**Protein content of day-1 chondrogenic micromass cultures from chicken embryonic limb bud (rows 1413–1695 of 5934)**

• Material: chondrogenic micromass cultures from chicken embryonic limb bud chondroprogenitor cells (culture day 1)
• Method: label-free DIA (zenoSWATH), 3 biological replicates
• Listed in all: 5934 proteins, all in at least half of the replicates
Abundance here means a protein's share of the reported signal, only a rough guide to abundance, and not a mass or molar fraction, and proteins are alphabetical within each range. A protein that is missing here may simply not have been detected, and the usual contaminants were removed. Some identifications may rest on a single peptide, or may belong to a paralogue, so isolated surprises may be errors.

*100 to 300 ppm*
gene_or_accession,accession,protein
COL1A1,A0A1D5PYU1,Collagen alpha-1(I) chain
F1NA05,F1NA05,Uncharacterized protein
GSK3A,F1NPL8,Glycogen synthase kinase-3 beta
LOC418170,E1BVD1,Aldo_ket_red domain-containing protein
MRPS22,F1NXX2,Uncharacterized protein
NOL6,A0A1D5PIN3,Nucleolar protein 6
SAFB2,H9KZ12,Uncharacterized protein
SRP9,Q5ZHT7,Signal recognition particle 9 kDa protein

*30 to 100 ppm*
gene,accession,description
A0A1D5P1A5,A0A1D5P1A5,Collagen triple helix repeat containing 1
A0A1D5PFE0,A0A1D5PFE0,Collagen type XXVI alpha 1 chain
A0A3Q2UD05,A0A3Q2UD05,DNA-directed RNA polymerase
ABCD3,Q5F4B9,Uncharacterized protein
ABRACL,F1NZC1,ABRA C-terminal-like protein
ACACA,A0A1D5PBX7,Acetyl-CoA carboxylase
ACADSB,A0A1D5P6J0,Uncharacterized protein
ACSL1,Q5F420,AMP-binding domain-containing protein
ACY1,A0A1D5PAU7,N-acyl-L-amino-acid amidohydrolase
ADRM1,A0A1D5NTD3,Proteasomal ubiquitin receptor ADRM1
ADSL,Q5U7A2,Adenylosuccinate lyase
AGBL4,A0A3Q3AUN0,Peptidase_M14 domain-containing protein
AKR1B1,E1BVD1,Aldo_ket_red domain-containing protein
AKR7A2,F1P331,Aldo_ket_red domain-containing protein
ANO5,F1NN74,Anoctamin
AP1S2,F1NHS7,AP complex subunit sigma
AP3B1,A0A1D5PAF9,AP-3 complex subunit beta
AP3D1,A0A1D5PWB9,AP-3 complex subunit delta
ARG2,F1P5B4,Arginase
ARHGAP35,A0A1D5P6Q7,Uncharacterized protein
ARL6IP5,A0A452J822,PRA1 family protein
ARPC1B,Q5ZI99,Actin-related protein 2/3 complex subunit
ATP2B4,A0A1D5PJX0,Calcium-transporting ATPase
ATP6V0C,Q5ZJ19,V-type proton ATPase proteolipid subunit
ATP6V1H,F1NW50,V-type proton ATPase subunit H
AUH,E1BTQ9,Uncharacterized protein
BAZ1B,A0A1D5PA75,Uncharacterized protein
BCAT1,A0A3Q2U4M1,Branched-chain-amino-acid aminotransferase
BLOC1S5,A0A3Q2U186,Biogenesis of lysosome-related organelles complex 1 subunit 5
BPNT1,Q5ZMR5,Uncharacterized protein
BSG,A0A1D5PGH1,Basigin
C1H11ORF54,F1NY09,DUF1907 domain-containing protein
CADM1,A0A1D5P6B8,Uncharacterized protein
CAND2,E1BVC2,TIP120 domain-containing protein
CARS,A0A3Q2UF90,Cysteinyl-tRNA synthetase
CBFB,F1NQP4,Uncharacterized protein
CBR4,A0A1L1RJE3,Uncharacterized protein
CCDC134,E1BVM7,Uncharacterized protein
CCDC58,A0A1L1RZ58,Coiled-coil domain-containing protein 58
CCNK,F1NCA1,Uncharacterized protein
CDC2L1,Q91013,Protein kinase domain-containing protein
CDH11,A0A1D5P6T7,Cadherin-11
CFAP20,A0A1L1RZ23,Cilia- and flagella-associated protein 20
CHERP,F1NDZ9,Uncharacterized protein
CHMP5,E1BSI4,Uncharacterized protein
CLASP1,A0A1D5NYY2,Uncharacterized protein
CLIP2,A0A1D5PY04,Uncharacterized protein
COL12A1,A0A1D5P8I8,Collagen alpha-1(XII) chain
COL5A1,A0A1D5PE74,Fibrillar collagen NC1 domain-containing protein
CPNE1,F1NKY6,Uncharacterized protein
CROT,E1BRU9,Carn_acyltransf domain-containing protein
CSNK1A1,F1NL64,Casein kinase I isoform alpha
CSNK2B,A0A3Q2UFA7,Casein kinase II subunit beta
CSRP2,A0A1D5NYM7,Cysteine and glycine-rich protein 2
CTBP1,A0A1D5P770,Uncharacterized protein
CUL1,A0A1D5P2L3,CULLIN_2 domain-containing protein
CYP20A1,A0A1D5PTH2,Uncharacterized protein
DAD1,A2NR64,Dolichyl-diphosphooligosaccharide--protein glycosyltransferase subunit DAD1
DDX54,F1NTK9,ATP-dependent RNA helicase
DERL1,Q5ZMF9,Derlin
DHCR24,Q5ZIF2,Delta(24)-sterol reductase
DIS3,A0A1D5NYV3,Uncharacterized protein
DNAJA1,A0A1L1RZR2,Uncharacterized protein
DNAJB11,A0A1L1RR91,J domain-containing protein
DNAJC11,F1NUM7,J domain-containing protein
DNAJC2,F1P3V8,DnaJ homolog subfamily C member 2
DRG1,F1NX13,Uncharacterized protein
DYNC1I2,Q5ZK94,WD_REPEATS_REGION domain-containing protein
ECI2,A0A1D5PNC5,ACB domain-containing protein
EDC4,A0A1D5P1Q3,Enhancer of mRNA-decapping protein 4
EHMT1,A0A1D5P0G7,Uncharacterized protein
EIF1,A0A1D5P2D3,Eukaryotic translation initiation factor 1
EIF2A,A0A1L1RYW0,Eukaryotic translation initiation factor 2A
EIF2B1,F1NLG8,Translation initiation factor eIF-2B subunit alpha
EIF2B4,A0A1D5P8A7,Uncharacterized protein
EIF2B5,A0A1D5PI21,eIF-2B GDP-GTP exchange factor subunit epsilon
EMC1,A0A1D5PSK3,ER membrane protein complex subunit 1
EMC7,E1C0R9,ER membrane protein complex subunit 7
EMG1,F1N832,Uncharacterized protein
ENY2,A0A1D5PYW8,Transcription and mRNA export factor ENY2
ESYT1,A0A3Q2U4H1,Uncharacterized protein
FAM114A1,A0A3Q2UE77,Uncharacterized protein
FAM98B,E1C7K1,Uncharacterized protein
FARP1,A0A3Q2U8R2,"FERM, ARHGEF and pleckstrin domain-containing protein 1"
FKBP11,A0A1D5NYW5,Peptidylprolyl isomerase
FMR1,F1NF19,Synaptic functional regulator FMR1
FNBP1L,A0A3Q2TZS5,Formin-binding protein 1-like
FTSJ3,A0A1D5PNW7,pre-rRNA processing protein FTSJ3
G3BP2,E1C769,Uncharacterized protein
GALNT12,F1NMD3,Polypeptide N-acetylgalactosaminyltransferase
GAS2,F1NSM4,Uncharacterized protein
GCC2,F1P4P9,GRIP domain-containing protein
GET4,F1NE90,Golgi to ER traffic protein 4 homolog
GFPT1,A0A1D5PXH4,Glutamine--fructose-6-phosphate transaminase (isomerizing)
GLYR1,A0A1D5NZS4,Glyoxylate reductase 1 homolog
GNAI3,Q90846,Uncharacterized protein
GNAS,A0A1D5PDG4,Uncharacterized protein
GOLGA2,A0A3Q2TWL4,GOLGA2L5 domain-containing protein
GOSR2,A0A3Q2U407,Uncharacterized protein
GSR,A0A1D5P338,Glutathione reductase
HM13,A0A1D5PK00,Uncharacterized protein
HMGCR,Q76CF0,3-hydroxy-3-methylglutaryl coenzyme A reductase
HNRNPUL1,A0A3Q2U6W6,B30.2/SPRY domain-containing protein
HPS3,A0A1D5NU77,Uncharacterized protein
HTATSF1,F1P1G7,Uncharacterized protein
IDH3B,A0A1D5P9I3,Isocitrate dehydrogenase
IER3IP1,A0A1D5PTS3,Immediate early response 3-interacting protein 1
ILKAP,E1BYA9,PPM-type phosphatase domain-containing protein
IMPAD1,A0A1D5NV81,Uncharacterized protein
IWS1,E1BRQ9,TFIIS N-terminal domain-containing protein
KCTD15,E1BVH8,BTB domain-containing protein
KDELC1,E1BSM9,CAP10 domain-containing protein
KIF5C,F1NE00,Kinesin-like protein
LEMD2,E1C2H4,LEM domain-containing protein
LEO1,A0A1D5PHE8,RNA polymerase-associated protein LEO1
LETM1,A0A1I7Q423,Leucine zipper-EF-hand-containing transmembrane protein 1
LGMN,E1C958,Asparaginyl endopeptidase
LIG1,A0A1L1RNF8,DNA ligase (ATP)
LNPK,A0A1D5PNA3,Endoplasmic reticulum junction formation protein lunapark
LOC107050163,A0A3Q2U525,Uncharacterized protein
LOC107050474,A0A1D5PP82,Uncharacterized protein
LOC112531384,A0A3Q3AMS8,AAA_lid_3 domain-containing protein
LOC425607,A0A3Q2U4N9,Uncharacterized protein
LOC769000,A0A1D5NUH3,Mothers against decapentaplegic homolog
LUC7L,A0A3Q2UH51,Uncharacterized protein
MACF1,A0A1D5PRV1,Uncharacterized protein
MAP2K4,A0A1D5NVP0,Protein kinase domain-containing protein
METTL16,A0A452J7T8,U6 small nuclear RNA (adenine-(43)-N(6))-methyltransferase
MOGS,A0A3Q2UF74,Uncharacterized protein
MRC2,F1NP60,Uncharacterized protein
MRPL13,A0A1D5PRK3,Uncharacterized protein
MRPL15,A0A1D5PBN7,"39S ribosomal protein L15, mitochondrial"
MRPL3,A0A1D5P7B5,Uncharacterized protein
MRPL37,F1NDE0,"39S ribosomal protein L37, mitochondrial"
MRPL38,F1NVA9,Uncharacterized protein
MRPL40,A0A3Q2UBI9,Uncharacterized protein
MRPL42,F1NWY7,Uncharacterized protein
MRPL46,E1C892,MRP-L46 domain-containing protein
MRPL55,A0A1D5PF37,Uncharacterized protein
MRPL58,F1NND9,RF_PROK_I domain-containing protein
MRPS10,E1C1Y5,Ribosomal_S10 domain-containing protein
MRPS25,E1BSI6,L51_S25_CI-B8 domain-containing protein
MRPS26,Q2ACD1,Mitochondrial ribosomal protein S26
MRPS35,A0A1D5P7Q3,MRP-S28 domain-containing protein
MRPS6,R4GF62,"28S ribosomal protein S6, mitochondrial"
MSMO1,F1P3A9,Methylsterol monooxygenase 1
MTA1,A0A1D5PAD1,Uncharacterized protein
MTAP,F1NCV7,S-methyl-5'-thioadenosine phosphorylase
N-RAS,F5ANT0,Neuroblastoma RAS viral oncogene-like protein
NAA50,Q5ZMS8,N-acetyltransferase domain-containing protein
NBAS,A0A1D5P365,Uncharacterized protein
NCLN,H9L023,Nicalin
ND2,A0A0B4ZV97,NADH-ubiquinone oxidoreductase chain 2
NDUFS5,E1C5D2,Complex I-15 kDa
NDUFS8,A0A1D5PE41,Complex I-23kD
NEK9,F1NAG9,Protein kinase domain-containing protein
NIF3L1,F1NDR9,NIF3-like protein 1
NIFK,F1NT45,RRM domain-containing protein
NIPSNAP3A,R4GJL1,Uncharacterized protein
NPEPL1,F1NSZ4,CYTOSOL_AP domain-containing protein
NSA2,Q5ZMH9,Ribosome biogenesis protein NSA2 homolog
NT5C2,F1NCR3,Cytosolic purine 5'-nucleotidase
NUP54,A0A1L1RVY5,Uncharacterized protein
NUP88,A0A1D5PUD5,Uncharacterized protein
NUP98,A0A1D5PBD8,Nuclear pore complex protein Nup96
OPA1,R4GJ94,"Dynamin-like 120 kDa protein, form S1"
OSBPL9,A0A3Q2U913,Oxysterol-binding protein
PACSIN2,E1C007,Protein kinase C and casein kinase substrate in neurons protein 2
PAK1,E1BS97,Non-specific serine/threonine protein kinase
PAPOLB,A0A1D5P5T8,Poly(A) polymerase
PARVA,F1P5V9,Uncharacterized protein
PCCA,F1P0M2,Propanoyl-CoA:carbon dioxide ligase subunit alpha
PCNP,F1NMQ3,PEST proteolytic signal-containing nuclear protein
PCYT1A,A0A3Q3AGL8,CTP_transf_like domain-containing protein
PDHX,Q5F3G9,Dihydrolipoamide acetyltransferase component of pyruvate dehydrogenase complex
PDLIM5,F1NTC8,Uncharacterized protein
PGM2,Q5ZHU2,Uncharacterized protein
PIN1,A0A1D5PZU7,Peptidyl-prolyl cis-trans isomerase
PITPNA,A0A1D5PGJ1,Uncharacterized protein
PKN2,E1BYS6,Protein kinase C
PLCD1,E1C3D8,Phosphoinositide phospholipase C
PM5,A0A1D5PJL7,SpaA domain-containing protein
PPM1G,A0A3Q2UCN9,PPM-type phosphatase domain-containing protein
PPP1R8,F1N9I1,FHA domain-containing protein
PPP3CA,A0A1D5P3Y2,Serine/threonine-protein phosphatase
PPWD1,F1NAJ2,Uncharacterized protein
PRDM16,A0A1D5PB87,Uncharacterized protein
PRMT4,A0A2D3I4C6,Coactivator-associated arginine methyltransferase 1
PRPF38A,E1C6A8,Pre-mRNA-splicing factor 38A
PRPSAP1,E1BYN9,Pribosyltran_N domain-containing protein
PTCD3,F1ND93,Uncharacterized protein
PUM1,A0A3Q2TYQ7,Pumilio homolog 1
PXDN,F1NN41,Peroxidase
Q9DGN8,Q9DGN8,Actin-associated protein palladin
RAI14,A0A1D5P991,ANK_REP_REGION domain-containing protein
RBM10,A0A1D5PQ66,Uncharacterized protein
RBM45,Q5ZK78,Uncharacterized protein
RBM6,A0A1D5PAD2,G-patch domain-containing protein
RCJMB04_12a18,Q5ZKA7,Large ribosomal subunit protein uL30
RCJMB04_16m20,F1P3C0,AAA domain-containing protein
RCJMB04_1i20,F1NHV6,YY2 transcription factor
RCJMB04_21b8,Q5ZJ33,Signal recognition particle subunit SRP68
RCJMB04_25f13,Q5F3A3,LisH domain-containing protein
RCJMB04_29p4,Q5ZI64,Pre-mRNA-splicing factor SYF1
RCJMB04_2g2,Q5F481,RRP1B protein
RCJMB04_32e20,Q5ZHX4,WD_REPEATS_REGION domain-containing protein
RCJMB04_32j5,Q5ZHW6,TPR_REGION domain-containing protein
RCJMB04_3o14,A0A1L1S0C5,Sorting nexin-2
RCJMB04_7d1,Q5ZL90,Phosducin domain-containing protein
RDX,F1NQD9,Radixin
REXO2,A0A1L1RK74,Exonuclease domain-containing protein
RFC2,A0A1D5PYS3,Replication factor C subunit 2
RPA3,E1C4C7,Uncharacterized protein
RPEL1,A0A3Q2U5M7,Ribulose-phosphate 3-epimerase
RPS6KA1,A0A1D5NWT4,Ribosomal protein S6 kinase
RRAGC,A0A1D5PLJ0,Ras-related GTP-binding protein
RRP15,F1P155,RRP15-like protein
RTCA,E1C1Y0,RNA 3'-terminal phosphate cyclase
SACM1L,A0A1D5P2Q1,SAC domain-containing protein
SART3,A0A1D5P378,Uncharacterized protein
SC5D,A0A1D5P0T9,Fatty acid hydroxylase domain-containing protein
SCFD1,F1NH65,Uncharacterized protein
SCO1,A0A3Q2UP04,Uncharacterized protein
SFXN1,A0A1D5PGI3,Sidoreflexin
SH3BGRL3,A0A1L1RWM3,SH3 domain-binding glutamic acid-rich-like protein
SLC16A1,Q5ZLZ6,Monocarboxylate transporter 1
SLIRP,A0A1D5NYU5,RRM domain-containing protein
SMARCD1,A0A1D5PSH3,SWIB domain-containing protein
SMARCD2,A0A1D5P116,SWIB domain-containing protein
SMG6,A0A1D5PFK0,Bms1-type G domain-containing protein
SMNDC1,E1BQK7,Tudor domain-containing protein
SPAST,A0A1L1RP85,Spastin
SRP19,F1NQ53,Uncharacterized protein
SRPRB,Q5ZJA5,Signal recognition particle receptor subunit beta
SSR3,R4GJK4,Signal sequence receptor subunit gamma
STAG2,A0A1D5PY29,SCD domain-containing protein
STRBP,A0A1D5NXI6,Spermatid perinuclear RNA-binding protein
TAF15,E1BT66,Uncharacterized protein
TARSL2,F1P372,Threonyl-tRNA synthetase
TBCB,A0A3Q2U328,CAP-Gly domain-containing protein
TBL1X,A0A1D5PI14,Uncharacterized protein
THYN1,A0A1D5PEL7,Thymocyte nuclear protein 1
TIMM44,F1NU71,Mitochondrial import inner membrane translocase subunit TIM44
TJP1,A0A1D5NWX9,Uncharacterized protein
TM9SF2,F1P0L2,Transmembrane 9 superfamily member
TM9SF2,Q5ZLM5,Transmembrane 9 superfamily member
TMEM214,A0A3Q3APV9,Uncharacterized protein
TNC,A0A1D5NZY0,Tenascin
TOMM20,A0A1D5PKT3,Uncharacterized protein
TRAPPC3,A0A3Q2TU20,Trafficking protein particle complex subunit
TRAPPC6A,E1C3X0,Uncharacterized protein
TRIP12,A0A1D5PCA7,E3 ubiquitin-protein ligase TRIP12
TSNAX,A0A1D5PPF7,Uncharacterized protein
TST,F1NDP5,Sulfurtransferase
TTC1,E1BWM0,TPR_REGION domain-containing protein
TUBAL3,F1P5B0,Tubulin alpha chain
TWF2,A0A1D5PHR3,Twinfilin-2
UAP1,A0A1D5PAQ3,Uncharacterized protein
UBA3,E1BT61,NEDD8-activating enzyme E1 catalytic subunit
UBE2G1,Q5ZLH8,UBC core domain-containing protein
UBQLN1,A0A1D5P624,Uncharacterized protein
UFC1,A0A3Q2TVX8,Ubiquitin-fold modifier-conjugating enzyme 1
Ufd1l,Q98UC3,Ubiquitin fusion-degradation 1-like protein
UTP4,E1C4A9,WD_REPEATS_REGION domain-containing protein
VKORC1L1,F1P573,Vitamin-K-epoxide reductase (warfarin-sensitive)
VPS4A,Q5ZMI9,Vesicle-fusing ATPase
WBP11,E1BSG7,Uncharacterized protein
WDR12,F1P2Y8,Ribosome biogenesis protein WDR12
WDR18,F1NYU3,WD repeat-containing protein 18
WDR37,E1C008,WD_REPEATS_REGION domain-containing protein
XPO7,A0A1D5PBZ5,Exportin-7
YBX3,A0A1D5NWH9,CSD domain-containing protein
YTHDF1,Q5ZLM1,YTH domain-containing protein
YWHAG,Q5ZKJ2,14-3-3 protein zeta
ZYX,A0A3Q2UIH4,Zyxin